# Lipolysis stimulated lipoprotein receptor (LSR), Macaca mulatta [F6UPF5]

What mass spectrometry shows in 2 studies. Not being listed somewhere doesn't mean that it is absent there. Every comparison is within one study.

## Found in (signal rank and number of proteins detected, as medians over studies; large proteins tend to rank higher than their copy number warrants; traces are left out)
seminal plasma  rank 730 of 1600 (1 study)
thymus  rank 2100 of 6800 (1 study)
cecum  rank 3200 of 6500 (1 study)
pituitary gland  rank 3500 of 7200 (1 study)
stomach  rank 4600 of 6600 (1 study)